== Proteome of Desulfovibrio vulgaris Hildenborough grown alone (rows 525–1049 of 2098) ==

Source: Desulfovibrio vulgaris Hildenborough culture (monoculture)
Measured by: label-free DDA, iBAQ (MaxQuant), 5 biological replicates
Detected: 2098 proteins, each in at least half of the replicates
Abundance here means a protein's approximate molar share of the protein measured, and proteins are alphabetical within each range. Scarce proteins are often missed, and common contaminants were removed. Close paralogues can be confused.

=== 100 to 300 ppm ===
AAS94488.1 (DNA gyrase, A subunit) from Desulfovibrio vulgaris; ahbB (Siroheme decarboxylase beta subunit); alaS (Alanine--tRNA ligase); argC (N-acetyl-gamma-glutamyl-phosphate reductase); argJ (Arginine biosynthesis bifunctional protein ArgJ); aroA (3-phosphoshikimate 1-carboxyvinyltransferase); aroC (Chorismate synthase); asnS (Asparagine--tRNA ligase); aspB (Aminotransferase); carB (Carbamoyl-phosphate synthase large chain); cbiKp (Sirohydrochlorin cobaltochelatase CbiKP); cheA-3 (Histidine kinase); cheB2 (Protein-glutamate methylesterase/protein-glutamine glutaminase 2); cheV-3 (Chemotaxis protein CheV); clpA (ATP-dependent Clp protease, ATP-binding subunit ClpA); clpX (ATP-dependent Clp protease ATP-binding subunit ClpX); cobT (Nicotinate-nucleotide--dimethylbenzimidazole phosphoribosyltransferase); cobU (Bifunctional adenosylcobalamin biosynthesis protein); creA (CreA protein); cydB (Cytochrome d ubiquinol oxidase, subunit II); dctP (TRAP transporter solute receptor DctP); divIVA (Cell division initiation protein DivIVA); DVUA0002 (ParA family protein); DVUA0020 (Type-2 restriction enzyme); DVUA0038 (Capsular polysaccharide transport protein); DVUA0071 (Glycosyl transferase, group 1/2 family protein); DVUA0072 (Glycosyl transferase, group 1 family protein); DVUA0109 (Type III secretion system chaperone, LcrH/SycD family); DVUA0110 (Type III secretion system target, YopB family); DVUA0114 (Uncharacterized protein).
DVUA0145 (Conserved domain protein); DVU_0006 (Universal stress protein family); DVU_0038 (Acyltransferase domain protein); DVU_0042 (RNA methyltransferase, TrmH family, group 3); DVU_0047 (Flagellar protein FliL); DVU_0062 (RND efflux system, outer membrane protein, NodT family); DVU_0064 (Outer membrane protein beta-barrel domain-containing protein); DVU_0066 (Cytidine/deoxycytidylate deaminase domain protein); DVU_0075 (Aminotransferase, DegT/DnrJ/EryC1/StrS family); DVU_0091 (HTH OST-type domain-containing protein); DVU_0105 (Glutamine ABC transporter, ATP-binding protein); DVU_0132 (Probable membrane transporter protein); DVU_0138 (Response regulator); DVU_0143 (YkgJ family cysteine cluster protein); DVU_0158 (TsaA-like domain-containing protein); DVU_0160 (Carbohydrate isomerase, KpsF/GutQ family); DVU_0166 (Oligopeptide/dipeptide ABC transporter, ATP-binding protein); DVU_0173 (Thiosulfate reductase, putative); DVU_0175 (Molybdopterin molybdenumtransferase); DVU_0186 (DUF169 domain-containing protein); DVU_0223 (YcfA family protein); DVU_0224 (HicB-like domain-containing protein); DVU_0227 (YfbU family protein); DVU_0255 (Uncharacterized protein); DVU_0262 (Uncharacterized protein); DVU_0265 (Membrane protein, putative); DVU_0269 (Transcriptional regulator, rrf2 protein, putative); DVU_0273 (Porin); DVU_0303 (MalT-like TPR region domain-containing protein); DVU_0304 (DUF2325 domain-containing protein).
DVU_0338 (Hydrolase, haloacid dehalogenase-like family); DVU_0342 (NAD-dependent epimerase/dehydratase family protein); DVU_0349 (NeuB family protein); DVU_0352 (Aminotransferase, DegT/DnrJ/EryC1/StrS family); DVU_0354 (Conserved domain protein); DVU_0392 (Aminotransferase); DVU_0412 (Potassium uptake protein TrkA, putative); DVU_0421 (Agmatinase, putative); DVU_0423 (Universal stress protein family); DVU_0465 (Anthranilate synthase, component I); DVU_0495 (Uncharacterized protein); DVU_0531 (Protein DVU_0531); DVU_0535 (Protein DVU_0535); DVU_0550 (High-affinity branched-chain amino acid ABC transporter, ATP binding protein); DVU_0551 (High-affinity branched-chain amino acid ABC transporter ATP-binding protein); DVU_0577 (Formate dehydrogenase formation protein FdhE, putative); DVU_0589 (Molybdopterin-guanine dinucleotide biosynthesis protein B, putative); DVU_0595 (DrsE domain-containing protein); DVU_0629 (Transcriptional regulator, TetR family); DVU_0637 (FAD-dependent protein C-terminal domain-containing protein); DVU_0668 (Methyl-accepting chemotaxis protein); DVU_0697 (Mannose-1-phosphate guanylyltransferase); DVU_0715 (Branched-chain amino acid ABC transporter, ATP binding protein); DVU_0716 (Branched-chain amino acid ABC transporter, ATP-binding protein); DVU_0722 (Response regulator); DVU_0742 (UspA domain-containing protein); DVU_0745 (ABC transporter, periplasmic substrate-binding protein); DVU_0791 (Methylated-DNA--protein-cysteine methyltransferase, DNA-binding domain protein); DVU_0810 (Peripla_BP_6 domain-containing protein); DVU_0814 (Thioredoxin peroxidase).
DVU_0817 (Uncharacterized protein); DVU_0819 (FMN reductase, NADPH-dependent); DVU_0863 (Flagellar hook-associated protein 2); DVU_0884 (Ferredoxin-thioredoxin reductase subunit B); DVU_0898 (YicC family protein); DVU_0902 (TPR domain protein); DVU_0907 (Conserved domain protein); DVU_0935 (Histidine kinase); DVU_0943 (UPF0324 membrane protein DVU_0943); DVU_0946 (Sigma-54 dependent transcriptional regulator/response regulator); DVU_0949 (Conserved domain protein); DVU_0964 (Glutamate dehydrogenase); DVU_0967 (Amino acid ABC transporter, permease protein, His/Glu/Gln/Arg/opine family); DVU_0987 (Heavy metal-binding domain protein); DVU_0988 (Carbohydrate kinase, PfkB family); DVU_1022 (SUF system FeS assembly ATPase SufC, putative); DVU_1045 (Uncharacterized protein); DVU_1072 (Nickel transport protein); DVU_1121 (tRNA_anti-like); DVU_1174 (Uncharacterized protein); DVU_1176 (Uncharacterized protein); DVU_1177 (Uncharacterized protein); DVU_1220 (Nitroreductase family protein); DVU_1222 (Uncharacterized protein); DVU_1242 (VacJ lipoprotein, putative); DVU_1244 (MlaD domain-containing protein); DVU_1260 (Outer membrane protein P1, putative); DVU_1288 (Cytochrome c family protein); DVU_1342 (Cation ABC transporter, ATP-binding protein, putative); DVU_1366 (Lipoprotein, putative).
DVU_1370 (Uncharacterized protein); DVU_1408 (Uncharacterized protein); DVU_1412 (D-isomer specific 2-hydroxyacid dehydrogenase family protein); DVU_1427 (Response regulator); DVU_1430 (Peptidase, M16 family); DVU_1438 (Cobyrinic acid a,c-diamide synthase family protein); DVU_1449 (Anti-sigma factor antagonist); DVU_1460 (Uncharacterized protein); DVU_1471 (Heat shock protein, Hsp20 family); DVU_1472 (Endopeptidase La); DVU_1529 (Cytokinin riboside 5-monophosphate phosphoribohydrolase); DVU_1530 (Metallo-beta-lactamase family protein); DVU_1541 (Uncharacterized protein); DVU_1572 (Transcriptional regulator, CarD family); DVU_1585 (5-methyltetrahydrofolate--homocysteine methyltransferase); DVU_1586 (Thioredoxin family protein); DVU_1589 (Znf/thioredoxin_put domain-containing protein); DVU_1592 (Arginine N-succinyltransferase, beta subunit, putative); DVU_1627 (ABC transporter, ATP-binding protein); DVU_1632 (PTS system, IIA component); DVU_1648 (Lipoprotein, putative); DVU_1658 (Transaldolase, putative); DVU_1668 (Outer-membrane lipoprotein carrier protein); DVU_1682 (GAF domain protein); DVU_1704 (DUF2188 domain-containing protein); DVU_1762 (Inner membrane protein YccF); DVU_1765 (ThiH protein, putative); DVU_1823 (Glutamate synthase (NADPH)); DVU_1842 (lipoprotein, putative); DVU_1863 (Flagellar synthesis regulator FleN, putative).
DVU_1869 (Methyl-accepting chemotaxis protein); DVU_1875 (DafA protein); DVU_1876 (DnaJ protein, putative); DVU_1880 (Uncharacterized protein); DVU_1887 (Damage-control phosphatase ARMT1-like metal-binding domain-containing protein); DVU_1891 (Glycosyltransferase); DVU_1900 (DUF4115 domain-containing protein); DVU_1919 (Hydrogenase expression/formation protein, putative); DVU_1941 (HAD-superfamily hydrolase, subfamily IIA); DVU_1964 (Transcriptional regulator, rrf2 protein, putative); DVU_1973 (Rhodanese-like domain protein); DVU_1990 (Lipoprotein); DVU_1993 (Cation-transporting ATPase, E1-E2 family); DVU_2019 (MIT_C domain-containing protein); DVU_2024 (AAA ATPase); DVU_2052 (Glycosyl transferase, group 2 family protein); DVU_2074 (Chemotaxis protein CheW); DVU_2085 (Snf2 family protein); DVU_2107 (Dinitrogenase iron-molybdenum cofactor biosynthesis domain-containing protein); DVU_2135 (FlxA-like protein); DVU_2138 (LUD_dom domain-containing protein); DVU_2212 (MPT synthase subunit 2); DVU_2225 (Acetyl-coenzyme A carboxylase carboxyl transferase subunits beta/alpha); DVU_2295 (Histidine kinase); DVU_2309 (Methyl-accepting chemotaxis protein, putative); DVU_2312 (Tir chaperone family protein); DVU_2317 (Methyl-accepting chemotaxis protein, putative); DVU_2320 (3-octaprenyl-4-hydroxybenzoate carboxy-lyase family protein); DVU_2324 (Copper-translocating P-type ATPase); DVU_2354 (Glycosyl transferase, group 2 family protein).
DVU_2379 (Peptidase, M16 family, putative); DVU_2422 (Nitroreductase family protein); DVU_2459 (Recombination-associated protein RdgC); DVU_2460 (Uncharacterized protein); DVU_2484 (Cytochrome c family protein); DVU_2490 (Histidinol-phosphatase); DVU_2495 (Thioesterase family protein); DVU_2523 (Lipoprotein, putative); DVU_2527 (Transcriptional regulator, putative); DVU_2554 (LPG_synthase_C domain-containing protein); DVU_2556 (Uncharacterized protein); DVU_2577 (DNA-binding response regulator, LuxR family); DVU_2744 (High-affinity branched-chain amino acid ABC transporter, perisplasmic amino acid binding protein); DVU_2752 (Rhodanese-like domain protein); DVU_2787 (Conserved domain protein); DVU_2803 (Membrane protein, putative); DVU_2805 (Cobalamin synthesis protein/P47K family); DVU_2884 (M18 family aminopeptidase); DVU_2891 (Putative nickel-responsive regulator); DVU_2897 (MEMO1 family protein DVU_2897); DVU_2905 (Alcohol dehydrogenase, iron-containing); DVU_2932 (NAD-dependent epimerase/dehydratase); DVU_2937 (TPR domain protein/response regulator receiver domain protein); DVU_2947 (Anaerobic ribonucleoside-triphosphate reductase, putative); DVU_2960 (Sigma-54 dependent transcriptional regulator); DVU_2961 (Nitro_FeMo-Co domain-containing protein); DVU_2964 (Histidine kinase A domain protein); DVU_2987 (Phage shock protein B); DVU_3003 (Radical SAM domain protein); DVU_3005 (Aminotransferase, DegT/DnrJ/EryC1/StrS family).
DVU_3035 (Methyl-accepting chemotaxis protein, putative); DVU_3037 (Rhodanese-like domain protein); DVU_3053 (tRNA (adenine(58)-N(1))-methyltransferase TrmI); DVU_3071 (Oxidoreductase, FAD/iron-sulfur cluster-binding domain protein); DVU_3082 (Methyl-accepting chemotaxis protein); DVU_3085 (Uncharacterized protein); DVU_3088 (ATP-dependent RNA helicase, DEAD/DEAH box family); DVU_3118 (Stress-response A/B barrel domain-containing protein); DVU_3119 (AMP-binding enzyme family protein); DVU_3128 (Lipoprotein, putative); DVU_3137 (Oxidoreductase, short chain dehydrogenase/reductase family); DVU_3147 (6-phosphofructo-2-kinase/fructose-2, 6-biphosphatase); DVU_3154 (dITP/XTP pyrophosphatase); DVU_3171 (Cytochrome c3); DVU_3176 (UDP-glucose/GDP-mannose dehydrogenase family protein); DVU_3193 (DNA-binding domain, excisionase family); DVU_3217 (Amphi-Trp domain-containing protein); DVU_3235 (IMP cyclohydrolase, putative); DVU_3249 (Lipoprotein, putative); DVU_3273 (Uncharacterized protein); DVU_3274 (YkgJ family cysteine cluster protein); DVU_3293 (Thiamine pyrophosphate-requiring enzyme); DVU_3308 (UPF0173 metal-dependent hydrolase DVU_3308); DVU_3358 (ParA family protein); DVU_3360 (ParB family protein); era (GTPase Era); escJ (Lipoprotein); fdnG-1 (Formate dehydrogenase, alpha subunit, selenocysteine-containing); ffh (Signal recognition particle protein); fliW (Flagellar assembly factor FliW).
fmt (Methionyl-tRNA formyltransferase); folP (Dihydropteroate synthase); ftsZ (Cell division protein FtsZ); fur (Ferric uptake regulation protein); galE (UDP-glucose 4-epimerase); gatA (Glutamyl-tRNA(Gln) amidotransferase subunit A); gatB (Aspartyl/glutamyl-tRNA(Asn/Gln) amidotransferase subunit B); gatC (Aspartyl/glutamyl-tRNA(Asn/Gln) amidotransferase subunit C); gcvPA (Probable glycine dehydrogenase (decarboxylating) subunit 1); gcvPB (Glycine dehydrogenase (aminomethyl-transferring)); gcvT (Glycine cleavage system T protein); glcB (Malate synthase G); glmM (Phosphoglucosamine mutase); glmS (Glutamine--fructose-6-phosphate aminotransferase [isomerizing]); glmU (Bifunctional protein GlmU); gltX (Glutamate--tRNA ligase); glyQ (Glycine--tRNA ligase alpha subunit); gmk (Guanylate kinase); gpmA (2,3-bisphosphoglycerate-dependent phosphoglycerate mutase); gyrB (DNA gyrase subunit B); hemB (Delta-aminolevulinic acid dehydratase); hemC (Porphobilinogen deaminase); hisA (1-(5-phosphoribosyl)-5-[(5-phosphoribosylamino)methylideneamino] imidazole-4-carboxamide isomerase); hisC (Histidinol-phosphate aminotransferase); hisD (Histidinol dehydrogenase); hisI (Phosphoribosyl-AMP cyclohydrolase); hldD (ADP-L-glycero-D-manno-heptose-6-epimerase); hmcA (High-molecular-weight cytochrome c); hom (Homoserine dehydrogenase); hynA-1 (Periplasmic).
hynA-2 (Periplasmic); hypE (Hydrogenase expression/formation protein HypE); icd (Isocitrate dehydrogenase (NADP(+))); ilvB-2 (Acetolactate synthase); ilvN-1 (Acetolactate synthase); ilvN-2 (Acetolactate synthase); infA2 (Translation initiation factor IF-1 2); iseG (Isethionate sulfite-lyase); kdsB (3-deoxy-manno-octulosonate cytidylyltransferase); lpxD (UDP-3-O-acylglucosamine N-acyltransferase); lysS (Lysine--tRNA ligase); metG (Methionine--tRNA ligase); mqnE (Aminodeoxyfutalosine synthase); msrA (Peptide methionine sulfoxide reductase MsrA); mtnA (Methylthioribose-1-phosphate isomerase); murE (UDP-N-acetylmuramoyl-L-alanyl-D-glutamate--2,6-diaminopimelate ligase); nadA (Quinolinate synthase); ndk (Nucleoside diphosphate kinase); nifA-1 (Nif-specific regulatory protein); obg (GTPase Obg); paaK-1 (Phenylacetate-coenzyme A ligase); paaK-3 (Phenylacetate-coenzyme A ligase); pdxJ (Pyridoxine 5'-phosphate synthase); pfkA (ATP-dependent 6-phosphofructokinase); pgl (6-phosphogluconolactonase); phnC (Phosphonates import ATP-binding protein PhnC); porA (Pyruvate ferredoxin oxidoreductase, alpha subunit); porB (Pyruvate ferredoxin oxidoreductase, beta subunit); prfA (Peptide chain release factor 1); proA (Gamma-glutamyl phosphate reductase).
proC (Pyrroline-5-carboxylate reductase); proS (Proline--tRNA ligase); purD (Phosphoribosylamine--glycine ligase); purF (Amidophosphoribosyltransferase); purM (Phosphoribosylformylglycinamidine cyclo-ligase); purT (Formate-dependent phosphoribosylglycinamide formyltransferase); pyrB (Aspartate carbamoyltransferase catalytic subunit); pyrC (Dihydroorotase); Q72WL6 (asparagine synthase (glutamine-hydrolyzing), putative (plasmid)); recJ (Single-stranded-DNA-specific exonuclease RecJ); rfbC (dTDP-4-dehydrorhamnose 3,5-epimerase); rimP (Ribosome maturation factor RimP); rnfB (Ion-translocating oxidoreductase complex subunit B); rnr (Ribonuclease R); rpe (Ribulose-phosphate 3-epimerase); rpmE (Large ribosomal subunit protein bL31); rpoD (RNA polymerase sigma factor RpoD); secF (Protein-export membrane protein SecF); secY (Protein translocase subunit SecY); serS (Serine--tRNA ligase); smpB (SsrA-binding protein); tatB (Sec-independent protein translocase protein TatB); thiD (Phosphomethylpyrimidine kinase); thiH (ThiH protein); thiM (Hydroxyethylthiazole kinase); thrC (Threonine synthase); thyX (Flavin-dependent thymidylate synthase); tolQ-2 (TolQ protein); trpA (Tryptophan synthase alpha chain); trpB-1 (Tryptophan synthase beta chain).
trpD (Anthranilate phosphoribosyltransferase); trxB-2 (Thioredoxin-disulfide reductase); ubiX (Flavin prenyltransferase UbiX); valS (Valine--tRNA ligase); xseB (Exodeoxyribonuclease 7 small subunit).

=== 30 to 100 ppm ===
ahbA (Siroheme decarboxylase alpha subunit); ald (Alanine dehydrogenase); aroE (Shikimate dehydrogenase (NADP(+))); cheB1 (Protein-glutamate methylesterase/protein-glutamine glutaminase 1); cobI (Precorrin-2 C20-methyltransferase); cysC (Adenylyl-sulfate kinase); def (Peptide deformylase); deoD (Purine nucleoside phosphorylase); dnaJ (Chaperone protein DnaJ); DVUA0070 (Conserved domain protein).
DVUA0076 (ABC transporter, ATP-binding protein); DVUA0092 (FlxA-like protein); DVUA0100 (Sigma-54 dependent transcriptional regulator); DVUA0115 (Type III secretion system protein, YscF family); DVUA0118 (Type III secretion protein, YopL family); DVU_0033 (Isochorismatase family protein); DVU_0037 (Uncharacterized protein); DVU_0061 (Efflux pump membrane transporter); DVU_0073 (CDP-glucose-4,6-dehydratase, putative); DVU_0076 (Glycosyl transferase, group 2 family protein).
DVU_0111 (Response regulator); DVU_0128 (Membrane protein, putative); DVU_0136 (Thiamine biosynthesis protein ThiS); DVU_0140 (Response regulator); DVU_0165 (Oligopeptide/dipeptide ABC transporter, ATP-binding protein); DVU_0167 (Oligopeptide/dipeptide ABC transporter, permease protein); DVU_0182 (Radical SAM domain protein); DVU_0247 (Response regulator); DVU_0295 (Amine oxidase, flavin-containing); DVU_0302 (Chemotaxis protein CheX, putative).
DVU_0327 (Exopolysaccharide biosynthesis protein, putative); DVU_0387 (Amino acid ABC transporter, permease protein, His/Glu/Gln/Arg/opine family); DVU_0388 (Amino acid ABC transporter, ATP-binding protein); DVU_0420 (Uncharacterized protein); DVU_0428 (ABM domain-containing protein); DVU_0432 (Ech hydrogenase, subunit EchC, putative); DVU_0453 (DNA helicase); DVU_0464 (Prephenate dehydrogenase); DVU_0520 (Flagellar hook-associated protein FlgL, putative); DVU_0599 (Carbon starvation protein A, putative).
DVU_0601 (Phenylacetic acid degradation protein PaaI); DVU_0608 (Methyl-accepting chemotaxis protein); DVU_0631 (DUF4139 domain-containing protein); DVU_0633 (Penicillin-binding protein 1A); DVU_0685 (Phosphomannomutase); DVU_0687 (Aldehyde:ferredoxin oxidoreductase, tungsten-containing, putative); DVU_0753 (Amino acid ABC transporter, ATP-binding protein); DVU_0755 (Sensor histidine kinase, putative); DVU_0759 (Peptidase, M29 family); DVU_0912 (Conserved domain protein).
DVU_0951 (Molybdopterin molybdenumtransferase); DVU_0968 (Amino acid ABC transporter, ATP-binding protein); DVU_0975 (Uncharacterized protein); DVU_0981 (Multiphosphoryl transfer protein, putative); DVU_1017 (ABC transporter, ATP-binding protein/permease protein); DVU_1018 (Membrane fusion protein (MFP) family protein); DVU_1049 (ABC transporter, ATP-binding protein); DVU_1214 (Dolichyl-phosphate-mannose-protein mannosyltransferase family protein); DVU_1247 (SPOR domain-containing protein); DVU_1265 (DUF4124 domain-containing protein).
DVU_1291 (RsbRD_N domain-containing protein); DVU_1352 (6-carboxy-5,6,7,8-tetrahydropterin synthase); DVU_1420 (Hpt domain protein); DVU_1448 (DUF342 domain-containing protein); DVU_1494 (Uncharacterized protein); DVU_1531 (Methyltransferase, putative); DVU_1544 (Mechanosensitive ion channel family protein); DVU_1582 (Lipoprotein); DVU_1598 (DUF190 domain-containing protein); DVU_1613 (Pyridine nucleotide-disulfide oxidoreductase).
DVU_1652 (HIT family protein); DVU_1692 (Pancreas/duodenum homeobox protein 1); DVU_1758 (Lipoprotein, putative); DVU_1782 (Iron-sulfur cluster-binding protein); DVU_1786 (GGDEF domain protein); DVU_1816 (SCO family protein); DVU_1821 (GXGXG domain-containing protein); DVU_1822 (Glutamate synthase, amidotransferase subunit, putative); DVU_1827 (Acetylornithine deacetylase/succinyl-diaminopimelate desuccinylase family protein); DVU_1886 (DUF4254 domain-containing protein).
DVU_1893 (Endopeptidase La); DVU_1939 (Anaerobic glycerol-3-phosphate dehydrogenase, B subunit, putative); DVU_1940 (Anaerobic glycerol-3-phosphate dehydrogenase, A subunit, putative); DVU_1946 (Pyruvate ferredoxin oxidoreductase, beta subunit, putative); DVU_1962 (Methyl-accepting chemotaxis protein); DVU_2141 (Nucleic acid-binding protein, putative); DVU_2240 (Hydantoinase/oxoprolinase family protein); DVU_2282 (DUF697 domain-containing protein); DVU_2305 (Phosphate transport regulator); DVU_2308 (YhcH/YjgK/YiaL family protein).
DVU_2330 (Iron-sulfur cluster carrier protein); DVU_2371 (N-acetylmuramoyl-L-alanine amidase); DVU_2396 (Alcohol dehydrogenase, iron-containing); DVU_2411 (EF hand domain protein); DVU_2455 (UDP-glucuronate decarboxylase); DVU_2475 (Oxidoreductase, NAD-binding, putative); DVU_2483 (Cytochrome c family protein); DVU_2515 (HD domain protein); DVU_2532 (Transcriptional regulator, MerR family); DVU_2540 (2-hydroxyglutaryl-CoA dehydratase, D-component).
DVU_2569 (Peptidyl-prolyl cis-trans isomerase); DVU_2579 (TPR domain protein); DVU_2628 (TPR domain protein); DVU_2635 (Glycosyl transferase, group 1 family protein); DVU_2640 (Lipoprotein); DVU_2641 (Lipoprotein, putative); DVU_2657 (6-carboxy-5,6,7,8-tetrahydropterin synthase); DVU_2670 (Cell division protein ZapA); DVU_2673 (Anaerobic glycerol-3-phosphate dehydrogenase, subunit A, truncation); DVU_2674 (Fumarate reductase iron-sulfur subunit).
DVU_2682 (DedA family protein); DVU_2683 (L-lactate permease); DVU_2686 (Peptidase, S24 family); DVU_2770 (Response regulator); DVU_2779 (Extracellular solute-binding protein, putative); DVU_2800 (Heavy metal translocating P-type ATPase); DVU_2817 (Multidrug resistance protein); DVU_2822 (TRAP transporter solute receptor DctP); DVU_2836 (HTH cro/C1-type domain-containing protein); DVU_2885 (Alcohol dehydrogenase, iron-containing).
DVU_2930 (Uncharacterized protein); DVU_2976 (DUF1722 domain-containing protein); DVU_3002 (Conserved domain protein); DVU_3010 (Aminotransferase, DegT/DnrJ/EryC1/StrS family); DVU_3031 (DRTGG domain-containing protein); DVU_3042 (Lipoprotein, putative); DVU_3054 (Radical SAM domain protein); DVU_3112 (TPR domain protein); DVU_3132 (Glycerol-3-phosphate dehydrogenase); DVU_3135 (Flavodoxin-like fold domain protein).
DVU_3152 (Histidine kinase); DVU_3177 (Uncharacterized protein); DVU_3230 (Flagellar synthesis regulator FleN); DVU_3278 (Peptidase/PDZ domain protein); DVU_3281 (Uncharacterized protein); DVU_3314 (Peptidase, U32 family); DVU_3330 (Uncharacterized protein); DVU_3381 (Transcriptional regulatory protein zraR); engB (Probable GTP-binding protein EngB); fabZ (3-hydroxyacyl-[acyl-carrier-protein] dehydratase FabZ).
folD (Bifunctional protein FolD); frdB (Fumarate reductase, iron-sulfur protein); glgA (Glycogen synthase); gltA (Glutamate synthase, small subunit); gmhA (Phosphoheptose isomerase); gpt (Xanthine-guanine phosphoribosyltransferase); hemA (Glutamyl-tRNA reductase); hisF (Imidazole glycerol phosphate synthase subunit HisF); hrcA (Heat-inducible transcription repressor HrcA); hslU (ATP-dependent protease ATPase subunit HslU).
hslV (ATP-dependent protease subunit HslV); htpX (Protease HtpX homolog); hypD (Hydrogenase maturation factor); ilvB-1 (Acetolactate synthase); ispB (Octaprenyl-diphosphate synthase); kdsA (2-dehydro-3-deoxyphosphooctonate aldolase); metF (Methylenetetrahydrofolate reductase); moaC (Cyclic pyranopterin monophosphate synthase); mqnB (Futalosine hydrolase); mqnD (1,4-dihydroxy-6-naphtoate synthase).
mreB-2 (Cell shape-determining protein MreB); murA (UDP-N-acetylglucosamine 1-carboxyvinyltransferase); murC (UDP-N-acetylmuramate--L-alanine ligase); murD (UDP-N-acetylmuramoylalanine--D-glutamate ligase); nadB (L-aspartate oxidase); panC (Pantothenate synthetase); plsX (Phosphate acyltransferase); pncA (Pyrazinamidase/nicotinamidase); pqiB (Paraquat-inducible protein B); prfC (Peptide chain release factor 3).
pspC (Phage shock protein C); ptsH (Phosphocarrier protein HPr); pyrD (Dihydroorotate dehydrogenase); pyrF (Orotidine 5'-phosphate decarboxylase); pyrK (Dihydroorotate dehydrogenase, electron transfer subunit); pyrR (Bifunctional protein PyrR); qor (Quinone oxidoreductase); recN (DNA repair protein RecN); rfbA (Glucose-1-phosphate thymidylyltransferase); ribE (Riboflavin synthase, alpha subunit).
ribF (Riboflavin biosynthesis protein); rnj (Ribonuclease J); speA (Arginine decarboxylase); spsF (Spore coat polysaccharide biosynthesis protein spsF); tmk (Thymidylate kinase); trpC (Indole-3-glycerol-phosphate synthase); trpG (Anthranilate synthase, glutamine amidotransferase component); uup (ATP-binding protein Uup); xth (Exodeoxyribonuclease III); ychF (Ribosome-binding ATPase YchF).